**Danio rerio nup85 Nuclear pore complex protein Nup85**

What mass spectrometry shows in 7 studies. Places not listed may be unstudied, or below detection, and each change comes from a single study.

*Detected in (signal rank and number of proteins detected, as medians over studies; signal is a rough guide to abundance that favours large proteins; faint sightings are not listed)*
• retina; rank 680 of 1300 (1 study)
• embryo; rank 1800 of 5700 (2 studies, 1600 to 1900)
• PAC2 cells; rank 2200 of 6400 (1 study)
• sperm; rank 2100 of 4700 (1 study)
• larva; rank 2600 of 6000 (1 study)
• larval trunk; rank 4000 of 5700 (1 study)